## Chlamydomonas reinhardtii CHLRE_09g394251v5 (Sperm-associated antigen 6)

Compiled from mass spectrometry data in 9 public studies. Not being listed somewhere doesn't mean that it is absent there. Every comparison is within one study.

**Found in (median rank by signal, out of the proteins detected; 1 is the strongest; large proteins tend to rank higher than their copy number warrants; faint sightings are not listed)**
- cultured cells  rank 1500 of 3400 (7 studies, 1200 to 2900)

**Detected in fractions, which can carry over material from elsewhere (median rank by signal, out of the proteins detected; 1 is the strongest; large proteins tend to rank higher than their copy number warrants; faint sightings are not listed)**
- cilia  rank 47 of 1100 (1 study)
- cultured cells, cilia  rank 46 of 820 (1 study)